**NCU02103 – DNA-directed RNA polymerase subunit, Neurospora crassa**

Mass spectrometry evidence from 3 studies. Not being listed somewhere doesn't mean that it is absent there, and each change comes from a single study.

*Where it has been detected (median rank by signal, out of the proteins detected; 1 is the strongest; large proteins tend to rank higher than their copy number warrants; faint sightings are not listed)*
- conidia; #230 of 3600 (1 study)
- mycelium; #660 of 3600 (1 study)
- cultured cells; #760 of 3200 (2 studies, 410 to 1100)